# RHOJ (Uncharacterized protein) in Gallus gallus

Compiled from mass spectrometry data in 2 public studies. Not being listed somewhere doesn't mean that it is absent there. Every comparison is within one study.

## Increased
  chondrogenic micromass cultures from chicken embryonic limb bud chondroprogenitor cells | day 15 vs day 1 of chondrogenic culture | 2.8-fold (n=3)
  chondrogenic micromass cultures from chicken embryonic limb bud chondroprogenitor cells | day 6 vs day 1 of chondrogenic culture | 2.3-fold (n=3)

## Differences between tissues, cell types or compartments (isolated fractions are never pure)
  Gallus gallus embryo cells | migrasomes (collagen) vs cell body | 2.5-fold higher (n=3)